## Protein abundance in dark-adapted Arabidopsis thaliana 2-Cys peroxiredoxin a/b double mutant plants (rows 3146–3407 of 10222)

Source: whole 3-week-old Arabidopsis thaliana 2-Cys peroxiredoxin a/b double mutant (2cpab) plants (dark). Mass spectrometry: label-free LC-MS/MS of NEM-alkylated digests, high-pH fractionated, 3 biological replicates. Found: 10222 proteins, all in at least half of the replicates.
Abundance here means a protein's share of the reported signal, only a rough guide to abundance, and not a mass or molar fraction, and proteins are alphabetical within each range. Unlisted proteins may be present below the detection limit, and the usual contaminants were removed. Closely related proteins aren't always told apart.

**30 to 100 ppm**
- Indole-3-acetaldehyde oxidase (AAO1)
- Accelerated cell death 11 (ACD11)
- Atypical CYS HIS rich thioredoxin 4 (ACHT4)
- Acyl-coenzyme A oxidase 3, peroxisomal (ACX3)
- Acyl-coenzyme A oxidase 4, peroxisomal (ACX4)
- Arogenate dehydratase 3, chloroplastic (ADT3)
- Maltase (AGLU1)
- Anaerobic nitrite reductase AHB1 (AHB1)
- Histidine kinase 2 (AHK2)
- Aspartokinase 2, chloroplastic (AK2)
- PHD finger protein ALFIN-LIKE 3 (AL3)
- Phospholipid-transporting ATPase (ALA2)
- Aminoaldehyde dehydrogenase ALDH10A9, peroxisomal (ALDH10A9)
- Aldehyde dehydrogenase (ALDH3I1)
- AMP deaminase (AMPD)
- Receptor-like protein kinase ANXUR1 (ANX1)
- ATP-sulfurylase 3, chloroplastic (APS3)
- L-arabinokinase (ARA1)
- non-reducing end alpha-L-arabinofuranosidase (ASD1)
- Amidophosphoribosyltransferase 2, chloroplastic (ASE2)
- Trihelix transcription factor ASIL1 (ASIL1)
- Selenoprotein family protein (At1g05720/F3F20_17)
- Calcium-dependent lipid-binding (CaLB domain) family protein (At1g07310)
- Uncharacterized protein At1g08160 (At1g08160)
- NADPH-dependent pterin aldehyde reductase (At1g10310)
- AT1G11360 protein (At1g11360)
- At1g12570 (At1g12570)
- 30S ribosomal protein S15, chloroplastic (AT1G15810)
- MYB transcription factor (At1g17520)
- At1g21000/F9H16_1 (At1g21000)
- DPP6 amino-terminal domain protein (At1g21670)
- Phosphoribosylformylglycinamidine synthase (At1g27385)
- GDSL esterase/lipase At1g28600 (At1g28600)
- GDSL esterase/lipase At1g28670 (At1g28670)
- RNA polymerase II degradation factor-like protein (DUF1296) (At1g29350)
- Calcyclin-binding protein (At1g30070/T1P2_12)
- FAM91 carboxy-terminus protein (At1g35220)
- NADH dehydrogenase [ubiquinone] 1 beta subcomplex subunit 10-A (At1g49140)
- Prolyl endopeptidase (At1g50380)
- signal peptidase I (AT1G52600)
- Tetratricopeptide repeat (TPR)-like superfamily protein (At1g64583)
- Beta-carotene isomerase D27 (At1g64680)
- Microsomal glutathione s-transferase (At1g65820)
- Appr-1-p processing enzyme family protein (AT1G69340)
- AT1G71480 protein (At1g71480)
- At1g72880 (At1g72880)
- Prolyl endopeptidase (At1g76140)
- Carboxyvinyl-carboxyphosphonate phosphorylmutase, chloroplastic (At1g77060)
- At1g77122 (At1g77122)
- Zinc finger CCCH domain-containing protein 17 (At2g02160)
- Nucleic acid binding/RNA binding protein (At2g02570)
- At2g04280 (AT2G04280.1)
- Pentatricopeptide repeat-containing protein At2g18940, chloroplastic (At2g18940)
- rRNA methyltransferase 1, mitochondrial (At2g19870)
- At2g20330/F11A3.12 (At2g20330)
- At2g20920/F5H14.11 (At2g20920)
- SPT2 chromatin protein (At2g22720)
- 5'-deoxynucleotidase (At2g23820)
- ER membrane protein complex subunit-like protein (DUF2012) (At2g25310)
- At2g25950 (At2g25950)
- At2g27260/F12K2.16 (At2g27260)
- DCD (Development and Cell Death) domain protein (At2g32910)
- Uncharacterized protein At2g34160 (At2g34160)
- ARM repeat superfamily protein (At2g34357)
- Mitochondrial transcription termination factor family protein (At2g34620)
- Ureidoglycolate hydrolase (At2g35820)
- Probable receptor-like protein kinase At2g47060 (At2g47060)
- Ankyrin repeat family protein (AT3G04470)
- Adenine phosphoribosyltransferase-like protein, putative (DUF2358) (At3g04890)
- Protein YIP (At3g05280)
- Germin-like protein subfamily 1 member 7 (At3g05950)
- Probable inactive receptor kinase At3g08680 (At3g08680)
- CAAX amino terminal protease family protein (At3g26085)
- Probable pre-mRNA-splicing factor ATP-dependent RNA helicase DEAH5 (At3g26560)
- Glycine-rich protein (AT3G29075)
- E3 UFM1-protein ligase 1 homolog (At3g46220)
- BAT2_N domain-containing protein (At3g50370)
- GDSL esterase/lipase At3g53100 (At3g53100)
- AT3g62110 (At3g62110)
- At4g01700 (At4g01700)
- At4g01897 (At4g01897)
- At4g02725 (At4g02725)
- Catalytics (At4g03200)
- DNA ligase (At4g08310)
- Probable aspartyl protease At4g16563 (At4g16563)
- Excitatory amino acid transporter (AT4G20150)
- Cytochrome-c oxidase/ electron carrier (At4g21105)
- ER membrane protein complex subunit 7 homolog (At4g32130)
- AT4G32605 protein (At4g32605)
- glucan endo-1,3-beta-D-glucosidase (At4g34480)
- Prolyl carboxypeptidase like protein (At4g36195)
- Uncharacterized protein At4g37920 (At4g37920)
- AT5g05990/K18J17_19 (At5g05990)
- Calnexin homolog 2 (At5g07340)
- Ribosomal protein S19 family protein (At5g09510)
- At5g10050 (At5g10050)
- At5g10460 (At5g10460)
- ER membrane protein complex subunit 4 (AT5G10780)
- Anamorsin homolog (At5g18400)
- Protein phosphatase 1 regulatory inhibitor subunit PPP1R7 homolog (At5g19680)
- Mevalonate kinase (At5g27450)
- Hypoxia-responsive family protein (At5g27760)
- At5g27820 (At5g27820)
- ENHANCED DISEASE RESISTANCE protein (DUF1336) (At5g35180)
- Probable receptor-like protein kinase At5g38990 (At5g38990)
- Eukaryotic translation initiation factor 3 subunit D (AT5G44320)
- NADH dehydrogenase [ubiquinone] 1 beta subcomplex subunit 8, mitochondrial (At5g47570)
- FAD/NAD(P)-binding oxidoreductase family protein (At5g49555)
- Zinc protease PQQL-like (At5g56730)
- AT5g58110/k21l19_90 (At5g58110)
- Probable quinone oxidoreductase (At5g61510)
- Sugar transporter, putative (DUF1195) (At5g65650)
- PI-PLC X domain-containing protein At5g67130 (At5g67130)
- Branched-chain amino acid aminotransferase 5 / branched-chain amino acid transaminase 5 (BCAT5) (ATBCAT-5)
- Glycosyl hydrolases family 32 protein (ATBFRUCT1)
- Chaperone protein dnaJ 13 (ATJ13)
- Protein AUXIN RESPONSE 4 (AXR4)
- Beta-amylase 6 (BAM6)
- Probable inactive beta-glucosidase 25 (BGLU25)
- Beta-glucosidase 40 (BGLU40)
- Dual specificity phosphatase Cdc25 (CDC25)
- CTC-interacting domain 12 (CID12)
- Chlorophyllase-1 (CLH1)
- Probable methyltransferase At1g29790 (CLSC5)
- Probable calcium-binding protein CML35 (CML35)
- Molybdopterin biosynthesis protein CNX1 (CNX1)
- 5-formyltetrahydrofolate cyclo-ligase-like protein COG0212 (COG0212)
- Conserved oligomeric Golgi complex subunit 2 (COG2)
- At2g33600 (CRL2)
- At4g21445 (CRR9)
- Chloroplastic group IIB intron splicing facilitator CRS2-B, chloroplastic (CRS2B)
- Protein COP1 SUPPRESSOR 2 (CSU2)
- Citrate synthase 2, peroxisomal (CSY2)
- Amine oxidase (CUAO)
- Amine oxidase [copper-containing] gamma 2 (CuAOgamma2)
- Peptidyl-prolyl cis-trans isomerase CYP63 (CYP63)
- Cytochrome P450, family 705, subfamily A, polypeptide 13 (CYP705A13)
- D-amino-acid transaminase, chloroplastic (DAAT)
- At1g77930 (DJC65)
- At4g14930 (DL3505W)
- Alpha/beta-Hydrolases superfamily protein (DL4770C)
- Putative RRM-containing protein (DL4895C)
- Developmentally-regulated G-protein 3 (DRG3)
- Probable envelope ADP,ATP carrier protein, chloroplastic (EAAC)
- Probable rRNA-processing protein EBP2 homolog (EBP2)
- Protein DETOXIFICATION (EDS5H)
- Electron transfer flavoprotein subunit beta (ETFBETA)
- Protein EXORDIUM-like 2 (EXL2)
- At1g51580 (F19C24.19)
- Highly similar to receptor-like protein kinase (F3N23.27)
- Omega-6 fatty acid desaturase, chloroplastic (FAD6)
- Ferredoxin-1, chloroplastic (FD1)
- FKBP12-interacting protein of 37 kDa (FIP37)
- Bifunctional protein FolD 4, chloroplastic (FOLD4)
- Alpha-L-fucosidase 3 (FXG1)
- Glucose-6-phosphate 1-dehydrogenase 1, chloroplastic (G6PD1)
- UDP-glucuronate 4-epimerase 6 (GAE6)
- Galacturonokinase (GALAK)
- Galacturonosyltransferase 8 (GAUT8)
- Golgi-to-ER traffic-like protein (GET4)
- Indole-3-acetic acid-amido synthetase GH3.10 (GH3.10)
- Probable hydroxyacylglutathione hydrolase 2, chloroplastic (GLX2-4)
- LRR receptor-like serine/threonine-protein kinase GSO1 (GSO1)
- Glutathione S-transferase U18 (GSTU18)
- Glutamyl-tRNA reductase 1, chloroplastic (HEMA1)
- DNAse I-like superfamily protein (HESP)
- hydroxymethylglutaryl-CoA lyase (HGML)
- HIPL2 protein (HIPL2)
- Hypersensitive-induced response protein 1 (HIR1)
- Histidinol-phosphate aminotransferase 1, chloroplastic (HISN6A)
- Probable cadmium/zinc-transporting ATPase HMA1, chloroplastic (HMA1)
- Hexokinase-2 (HXK2)
- Indole glucosinolate O-methyltransferase 4 (IGMT4)
- Importin subunit alpha-6 (IMPA6)
- Inosine-5'-monophosphate dehydrogenase 1 (IMPDH)
- Protein IQ-DOMAIN 31 (IQD31)
- LA RNA-binding protein (LARP1A)
- L-type lectin-domain containing receptor kinase I.8 (LECRK18)
- At4g31080 (LNP22)
- 65-kDa microtubule-associated protein 2 (MAP65-2)
- Protein METHYLENE BLUE SENSITIVITY 2 (MBS2)
- Mitogen-activated protein kinase kinase 5 (MKK5)
- At5g44250 (MLN1.18)
- Protein MICRORCHIDIA 5 (MORC5)
- MA3 DOMAIN-CONTAINING TRANSLATION REGULATORY FACTOR 2 (MRF2)
- Nuclear protein-like (MSJ1.11)
- Mechanosensitive ion channel protein 1, mitochondrial (MSL1)
- At5g55530 (MTE17.25)
- At5g57860 (MTI20.11)
- Disease resistance protein (TIR-NBS-LRR class) family (MUF8.3)
- Sodium/calcium exchanger NCL (NCL)
- NAD(P)H-quinone oxidoreductase subunit J, chloroplastic (ndhJ)
- Serine/threonine-protein kinase Nek6 (NEK6)
- Phosphoethanolamine N-methyltransferase 3 (NMT3)
- DNA-directed RNA polymerase II subunit RPB1 (NRPB1)
- GATA zinc finger protein (NUFIP)
- Outer envelope protein 64, chloroplastic (OEP64)
- Copper-transporting ATPase PAA2, chloroplastic (PAA2)
- Polyadenylate-binding protein 3 (PAB3)
- Polyadenylate-binding protein 1 (PABN1)
- Phenylalanine ammonia-lyase 1 (PAL1)
- Purple acid phosphatase 10 (PAP10)
- Bifunctional purple acid phosphatase 26 (PAP26)
- Protein unc-13 homolog (PATROL1)
- Protein disulfide-isomerase 5-1 (PDIL5-1)
- Peroxidase 67 (PER67)
- Peroxisomal membrane protein 11C (PEX11C)
- Peroxisomal membrane protein 11E (PEX11E)
- Plastoglobule-localized metallopeptidase 48, chloroplastic (PGM48)
- Phototropin-2 (PHOT2)
- Aquaporin PIP1-3 (PIP1-3)
- Aquaporin PIP2-2 (PIP2-2)
- Pyridoxal reductase, chloroplastic (PLR1)
- Probable pectinesterase/pectinesterase inhibitor 32 (PME32)
- Serine/threonine-protein phosphatase 2A 65 kDa regulatory subunit A gamma isoform (PP2AA3)
- PRA1 family protein B2 (PRA1B2)
- Peptide chain release factor PrfB1, chloroplastic (PRFB1)
- Probable ubiquitin conjugation factor E4 (PUB1)
- Ras-related protein RABA1a (RABA1A)
- Ras-related protein RABB1b (RABB1B)
- Ras-related protein RABD1 (RABD1)
- Ras-related protein RABG3f (RABG3F)
- Ubiquitin receptor RAD23 (RAD23B)
- Ethylene-responsive transcription factor RAP2-10 (RAP2-10)
- DEAD-box ATP-dependent RNA helicase 50 (RH50)
- Large ribosomal subunit protein bL12cx (RPL12C)
- Large ribosomal subunit protein eL20w (RPL18AD)
- Large ribosomal subunit protein uL2my, C-terminal part (RPL2-C)
- Large ribosomal subunit protein uL2mz, N-terminal part (RPL2-N)
- RAD3-like DNA-binding helicase protein (RTEL1)
- Subtilisin-like protease SBT4.1 (SBT4.1)
- Coiled-coil domain-containing protein SCD2 (SCD2)
- Serine carboxypeptidase-like 50 (SCPL50)
- Succinate dehydrogenase [ubiquinone] flavoprotein subunit 1, mitochondrial (SDH1-1)
- Short-chain dehydrogenase/reductase SDRA (SDRA)
- Protein SGT1 homolog A (SGT1A)
- At4g22010 (SKS4)
- Sorting nexin 2A (SNX2A)
- Protein STRICTOSIDINE SYNTHASE-LIKE 7 (SSL7)
- Syntaxin-61 (SYP61)
- Synaptotagmin-1 (SYT1)
- AT4g34920/F11I11_160 (T11I11.160)
- glucan endo-1,3-beta-D-glucosidase (T22E16.90)
- Nicalin (T22K7_10)
- GroES-like zinc-binding alcohol dehydrogenase family protein (T5P19_110)
- Tetratricopeptide repeat (TPR)-like superfamily protein (TCU2)
- Mitochondrial import inner membrane translocase subunit TIM44-2 (TIM44-2)
- TOM1-like protein 2 (TOL2)
- Mitochondrial import receptor subunit TOM6 homolog (TOM6)
- Serine/threonine-protein kinase TOR (TOR)
- Tryptophan synthase alpha chain (TRPA1)
- Thioredoxin H9 (TRX9)
- Ribonuclease TUDOR 2 (TSN2)
- Valine--tRNA ligase, mitochondrial 1 (TWN2)
- Ubiquitin-conjugating enzyme E2 27 (UBC27)
- Ubiquitin-conjugating enzyme E2 35 (UBC35)
- Ubiquitin carboxyl-terminal hydrolase 14 (UBP14)
- UDP-glycosyltransferase 74B1 (UGT74B1)
- Mitochondrial outer membrane protein porin 4 (VDAC4)
- Myosin heavy chain, embryonic smooth protein (YUP8H12.6)
- Zeta-carotene desaturase, chloroplastic/chromoplastic (ZDS1)
- Zinc-finger homeodomain protein 1 (ZHD1)